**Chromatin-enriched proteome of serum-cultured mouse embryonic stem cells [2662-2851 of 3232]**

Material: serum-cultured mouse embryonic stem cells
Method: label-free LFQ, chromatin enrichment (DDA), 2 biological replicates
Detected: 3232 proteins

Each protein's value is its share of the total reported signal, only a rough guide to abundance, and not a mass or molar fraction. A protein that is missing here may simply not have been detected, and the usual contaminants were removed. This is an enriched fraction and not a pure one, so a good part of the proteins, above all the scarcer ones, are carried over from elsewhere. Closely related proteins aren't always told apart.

Dpysl2  6.9 ppm, detected in 1 of 2, known location: cytoplasm and cytosol
Bpnt1  6.9 ppm, detected in 1 of 2
Gm12588  6.9 ppm, detected in 1 of 2
Rab3gap2  6.9 ppm, known location: cytoplasm and endoplasmic reticulum
Uba6  6.9 ppm
Eif5b  6.9 ppm, known location: cytoplasm
Sugp2  6.9 ppm, known location: nucleus
Sec23ip  6.8 ppm, detected in 1 of 2, known location: cytoplasmic vesicle and copii-coated vesicle membrane
Nae1  6.8 ppm, detected in 1 of 2, known location: cell membrane
Znf513  6.8 ppm, known location: nucleus
Ercc2  6.8 ppm, known location: nucleus and cytoplasm
Dsp  6.8 ppm, known location: cell junction and desmosome
Trip11  6.8 ppm, detected in 1 of 2
Arpc2  6.7 ppm, detected in 1 of 2, known location: cytoplasm and cytoskeleton
Rad23a  6.7 ppm, known location: nucleus
Bcl7b  6.7 ppm, detected in 1 of 2
Hsd17b11  6.7 ppm, detected in 1 of 2, known location: endoplasmic reticulum and lipid droplet
Map2k3  6.7 ppm
Rap1b  6.7 ppm, detected in 1 of 2, known location: cell membrane and cytoplasm
Hmga2  6.7 ppm, known location: nucleus
Gne  6.7 ppm, detected in 1 of 2, known location: cytoplasm and cytosol
Erlin2  6.7 ppm, detected in 1 of 2, known location: endoplasmic reticulum
H9KV22  6.7 ppm, detected in 1 of 2
Sipa1l2  6.7 ppm, detected in 1 of 2
Golga4  6.6 ppm, known location: cytoplasm and Golgi
Esco1  6.6 ppm, detected in 1 of 2, known location: nucleus and chromosome
Bcl9  6.6 ppm, detected in 1 of 2, known location: nucleus
Tada2a  6.6 ppm, known location: nucleus and chromosome
Nanp  6.6 ppm, detected in 1 of 2
Glg1  6.6 ppm, known location: cell membrane and Golgi
Pias1  6.6 ppm, detected in 1 of 2, known location: nucleus and pml body
Usp38  6.6 ppm, detected in 1 of 2, known location: cytoplasm and nucleus
Tex30  6.6 ppm, detected in 1 of 2
Gcc2  6.5 ppm, detected in 1 of 2, known location: cytoplasm and Golgi
Sacm1l  6.5 ppm, detected in 1 of 2, known location: endoplasmic reticulum and Golgi
Kbtbd8  6.5 ppm, known location: cytoplasm and cytoskeleton
Mia2  6.5 ppm, known location: endoplasmic reticulum
Rchy1  6.5 ppm, detected in 1 of 2, known location: nucleus and cytoplasm
Denr  6.5 ppm, detected in 1 of 2, known location: cytoplasm
Nisch  6.5 ppm, known location: cell membrane and cytoplasm
Tuft1  6.5 ppm, detected in 1 of 2, known location: secreted
Immt  6.4 ppm, known location: mitochondrion
Pkp4  6.4 ppm, detected in 1 of 2, known location: cell junction and desmosome
Ciz1  6.4 ppm, detected in 1 of 2
Ptpn23  6.4 ppm, known location: nucleus and cytoplasm
D030056L22Rik  6.4 ppm
Septin1  6.4 ppm, detected in 1 of 2, known location: cytoplasm and cytoskeleton
Bnc2  6.4 ppm, known location: nucleus
Ppfibp1  6.3 ppm, detected in 1 of 2, known location: cytoplasm and cell cortex
Marcksl1  6.3 ppm, detected in 1 of 2, known location: cytoplasm and cytoskeleton
Tubgcp2  6.3 ppm, detected in 1 of 2, known location: cytoplasm and cytoskeleton
Map2k7  6.3 ppm, detected in 1 of 2, known location: nucleus and cytoplasm
Nubp1  6.3 ppm, detected in 1 of 2, known location: cytoplasm and nucleus
Senp6  6.3 ppm, detected in 1 of 2, known location: nucleus
Myh11  6.3 ppm, detected in 1 of 2, known location: melanosome and cytoplasm
Rbm12b2  6.3 ppm, detected in 1 of 2
Chmp1a  6.2 ppm, detected in 1 of 2, known location: cytoplasm and endosome membrane
Gas2l3  6.2 ppm, known location: cytoplasm and cytoskeleton
rp9  6.1 ppm, known location: nucleus
Gak  6.1 ppm, detected in 1 of 2, known location: cytoplasm and perinuclear region
Ranbp10  6.1 ppm, detected in 1 of 2, known location: cytoplasm and nucleus
Zmynd11  6.1 ppm, detected in 1 of 2, known location: nucleus and chromosome
Crip1  6.1 ppm
Ube2e2  6.1 ppm, detected in 1 of 2
Drg1  6.1 ppm, known location: nucleus and cytoplasm
Mllt6  6.1 ppm
Nudt4/Nudt11/Nudt10  6.1 ppm, detected in 1 of 2, known location: cytoplasm
Lonp1  6.1 ppm, known location: mitochondrion
Hip1  6.1 ppm, detected in 1 of 2, known location: cytoplasm and nucleus
Zbtb1  6.1 ppm, known location: nucleus and nucleoplasm
Nmt1  6.1 ppm, detected in 1 of 2, known location: cytoplasm and cytosol
Leng1  6.1 ppm, detected in 1 of 2
Papss1  6.1 ppm, detected in 1 of 2
Cenpt  6.1 ppm, detected in 1 of 2, known location: nucleus and chromosome
Acyp1  6 ppm, detected in 1 of 2
Alg2  6 ppm, detected in 1 of 2, known location: endoplasmic reticulum
Rab5c  6 ppm, known location: cell membrane and early endosome membrane
Arhgef7  5.9 ppm, detected in 1 of 2, known location: cell junction and focal adhesion
Tmod3  5.9 ppm, detected in 1 of 2, known location: cytoplasm and cytoskeleton
Nab2  5.9 ppm, known location: nucleus
Eif2s3y  5.8 ppm, detected in 1 of 2
Hectd1  5.8 ppm, detected in 1 of 2
Adissp  5.8 ppm, detected in 1 of 2, known location: secreted
Hip1r  5.8 ppm, detected in 1 of 2, known location: cytoplasm and perinuclear region
Vdac1  5.8 ppm, known location: mitochondrion and cell membrane
Ambra1  5.8 ppm, known location: endoplasmic reticulum and cytoplasm
Dhx34  5.7 ppm, detected in 1 of 2
Usp8  5.7 ppm, known location: cytoplasm and nucleus
Atn1  5.7 ppm, detected in 1 of 2, known location: cytoplasm and perinuclear region
Pacsin2  5.7 ppm, detected in 1 of 2, known location: cytoplasm and cytoskeleton
Prkra  5.7 ppm, detected in 1 of 2, known location: cytoplasm and perinuclear region
Trerf1  5.7 ppm, detected in 1 of 2, known location: nucleus
Itpa  5.7 ppm, detected in 1 of 2, known location: cytoplasm
Nudcd3  5.7 ppm, detected in 1 of 2
Git1  5.7 ppm, detected in 1 of 2, known location: cytoplasm and presynapse
Znf24  5.6 ppm, detected in 1 of 2, known location: nucleus
Col3a1  5.6 ppm, detected in 1 of 2, known location: secreted and extracellular space
Slc7a5  5.6 ppm, known location: apical cell membrane and cell membrane
Pdha1  5.6 ppm, known location: mitochondrion
Cap1  5.6 ppm, known location: cell membrane
Lin28b  5.6 ppm, known location: nucleus and nucleolus
Pmvk  5.6 ppm, detected in 1 of 2, known location: cytoplasm and cytosol
Znf131  5.5 ppm, known location: nucleus
Dnajc21  5.5 ppm, detected in 1 of 2, known location: cytoplasm and nucleus
Pcmt1  5.5 ppm, detected in 1 of 2, known location: cytoplasm and cytosol
Med13  5.5 ppm, detected in 1 of 2, known location: nucleus
Hagh  5.5 ppm, known location: mitochondrion and cytoplasm
Mcph1  5.5 ppm, detected in 1 of 2, known location: cytoplasm and cytoskeleton
Katna1  5.5 ppm, detected in 1 of 2, known location: cytoplasm and midbody
Ubr4  5.5 ppm, known location: cytoplasm and cytoskeleton
Fbxo5  5.5 ppm, detected in 1 of 2, known location: nucleus and cytoplasm
Rab2a  5.5 ppm, known location: endoplasmic reticulum and melanosome
Agrn  5.5 ppm, known location: synapse and cell membrane
Pakap  5.4 ppm, detected in 1 of 2, known location: apical cell membrane
Pced1b  5.4 ppm, detected in 1 of 2
F6QH50  5.4 ppm
Marcks  5.4 ppm, known location: cell membrane and cytoplasm
Zfp280b  5.4 ppm, detected in 1 of 2
Atxn2l  5.4 ppm, known location: membrane and cytoplasm
Xpo6  5.4 ppm, detected in 1 of 2, known location: nucleus and cytoplasm
Tdg  5.4 ppm, detected in 1 of 2, known location: nucleus
Tbc1d15  5.3 ppm, known location: cytoplasm
Cetn2  5.3 ppm, detected in 1 of 2, known location: cytoplasm and cytoskeleton
Yju2b  5.3 ppm, known location: nucleus
Iqgap3  5.3 ppm, detected in 1 of 2
Pimreg  5.3 ppm, detected in 1 of 2, known location: nucleus and nucleolus
Rnaseh2c  5.3 ppm, detected in 1 of 2, known location: nucleus
Cdt1  5.3 ppm, detected in 1 of 2, known location: nucleus and chromosome
Tanc1  5.2 ppm, known location: postsynaptic density
Ptk7  5.2 ppm, known location: membrane and cell junction
Mapk8  5.2 ppm, detected in 1 of 2, known location: cytoplasm and nucleus
Jup  5.2 ppm, known location: cell junction and adherens junction
Nsl1  5.2 ppm, detected in 1 of 2, known location: nucleus and chromosome
Lman2  5.2 ppm, detected in 1 of 2, known location: Golgi
Dus2  5.2 ppm, detected in 1 of 2, known location: cytoplasm and endoplasmic reticulum
Prrc2a  5.2 ppm, detected in 1 of 2, known location: cytoplasm and nucleus
Atp1a1  5.2 ppm, known location: cell membrane and basolateral cell membrane
N4bp2  5.2 ppm, detected in 1 of 2
Pgm2  5.1 ppm, detected in 1 of 2, known location: cytoplasm and cytosol
Eif2b1  5.1 ppm, detected in 1 of 2, known location: cytoplasm and cytosol
Trap1  5.1 ppm, detected in 1 of 2, known location: mitochondrion
Gm10778  5.1 ppm
Kif14  5.1 ppm
Rfx5  5.1 ppm, known location: nucleus
Cab39  5.1 ppm, detected in 1 of 2, known location: cytoplasm
Mef2d  5.1 ppm, known location: nucleus
Spindoc  5.1 ppm, detected in 1 of 2, known location: nucleus and chromosome
Pabpc4  5.1 ppm
Mnt  5.1 ppm, detected in 1 of 2, known location: nucleus
Zcchc17  5.1 ppm, detected in 1 of 2, known location: nucleus and nucleolus
Scnm1  5.1 ppm, detected in 1 of 2, known location: nucleus and nucleoplasm
Tacc3  5 ppm, detected in 1 of 2, known location: cytoplasm and cytoskeleton
Kat2b  5 ppm, detected in 1 of 2, known location: nucleus and cytoplasm
Lsm6  5 ppm, detected in 1 of 2, known location: cytoplasm and nucleus
Vps4a  5 ppm, known location: late endosome membrane and midbody
Psma3  5 ppm, detected in 1 of 2, known location: cytoplasm and nucleus
Tfap2c  5 ppm, detected in 1 of 2, known location: nucleus
Mthfd1l  4.9 ppm, known location: mitochondrion
Prmt3  4.9 ppm, detected in 1 of 2, known location: cytoplasm and cytosol
Use1  4.9 ppm, detected in 1 of 2, known location: endoplasmic reticulum
Metap2  4.9 ppm, detected in 1 of 2, known location: cytoplasm
Fabp3  4.9 ppm, known location: cytoplasm
Bcl10  4.9 ppm, known location: cytoplasm and membrane raft
Eno3  4.9 ppm, detected in 1 of 2, known location: cytoplasm
Ppp1r2  4.9 ppm, detected in 1 of 2
Pwwp2a  4.9 ppm, detected in 1 of 2, known location: nucleus
Rb1  4.9 ppm, detected in 1 of 2, known location: nucleus and cytoplasm
Stk35  4.9 ppm, detected in 1 of 2, known location: nucleus and nucleolus
Znf652  4.9 ppm, detected in 1 of 2, known location: nucleus
Rnpep  4.9 ppm, detected in 1 of 2, known location: secreted
Crocc  4.9 ppm, detected in 1 of 2, known location: cytoplasm and cytoskeleton
Gnai2  4.9 ppm, detected in 1 of 2, known location: cytoplasm and cytoskeleton
Sec24b  4.8 ppm, detected in 1 of 2
Lsg1  4.8 ppm, detected in 1 of 2, known location: cytoplasm and endoplasmic reticulum
Dhrs1  4.8 ppm, detected in 1 of 2, known location: endoplasmic reticulum
Znf569  4.8 ppm, known location: nucleus
Spcs2  4.8 ppm, detected in 1 of 2, known location: endoplasmic reticulum
Cnot10  4.8 ppm, known location: cytoplasm and nucleus
Ptpn6  4.8 ppm, detected in 1 of 2, known location: cytoplasm and nucleus
Dusp9  4.8 ppm, detected in 1 of 2
Zfp1004  4.8 ppm
Znf622  4.8 ppm, detected in 1 of 2, known location: cytoplasm and nucleus
Natd1  4.8 ppm, detected in 1 of 2
Ccdc171  4.7 ppm, detected in 1 of 2
Abr  4.7 ppm, detected in 1 of 2, known location: cell projection and dendritic spine
Dock6  4.7 ppm, known location: cytoplasm and perinuclear region
Txlng  4.7 ppm, detected in 1 of 2, known location: nucleus and cytoplasm
Wars1  4.7 ppm, detected in 1 of 2, known location: cytoplasm
Obsl1  4.7 ppm, detected in 1 of 2, known location: cytoplasm and perinuclear region
Pstk  4.7 ppm